kra – Protein krasavietz, Drosophila melanogaster

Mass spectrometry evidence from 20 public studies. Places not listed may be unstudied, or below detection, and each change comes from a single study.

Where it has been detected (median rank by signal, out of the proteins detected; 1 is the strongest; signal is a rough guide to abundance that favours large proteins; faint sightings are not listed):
  preblastoderm embryo extract; rank 190 of 2500 (1 study)
  prepupa; rank 360 of 6900 (1 study)
  S2R+ cells; rank 460 of 4200 (1 study)
  larva; rank 540 of 5100 (2 studies, 360 to 720)
  embryo; rank 320 of 1600 (1 study)
  S2 cells; rank 320 of 1400 (1 study)
  S2 cells (Drosophila melanogaster with Cricket paralysis virus); rank 320 of 1400 (1 study)
  whole body; rank 630 of 3100 (3 studies, 400 to 1500)
  testis; rank 960 of 5700 (1 study)
  midgut; rank 650 of 1900 (2 studies, 600 to 700)
  head; rank 1200 of 5300 (3 studies, 1200 to 1300)
  flight muscle; rank 810 of 2200 (1 study)

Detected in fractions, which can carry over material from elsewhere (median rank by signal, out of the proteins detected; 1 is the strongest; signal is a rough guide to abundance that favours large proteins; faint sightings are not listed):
  L2-4 cells, soluble nuclear extract; rank 110 of 3800 (1 study)
  L2-4 cells, final pellet; rank 120 of 3300 (1 study)
  L2-4 cells, chromatin; rank 220 of 3400 (1 study)
  L2-4 cells, cytoplasm; rank 320 of 3300 (1 study)
  L2-4 cells, membranes; rank 470 of 3900 (1 study)
  S2 cells, lipid droplets; rank 920 of 4100 (1 study)
  embryo, nucleus; rank 930 of 3600 (1 study)

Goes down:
  POLγ exonuclease-deficient mtDNA mutator vs tamas wild-type control [fat body of third instar Drosophila melanogaster larvae]: 1.5x (n=4)

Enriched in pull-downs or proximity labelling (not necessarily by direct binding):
  GFP-Muskelin pull-down vs non-transgenic control pull-down [anti-GFP pull-downs from 0-2 hour old Drosophila melanogaster embryos]: quantified only in GFP-Muskelin (n=2)
  ER BirA*G3-ER vs cytosolic V5-TurboID labeling [NeutrAvidin pull-downs of biotinylated proteins from fat body of Drosophila melanogaster larvae 6 h after wing imaginal disc ablation]: 2x (n=3)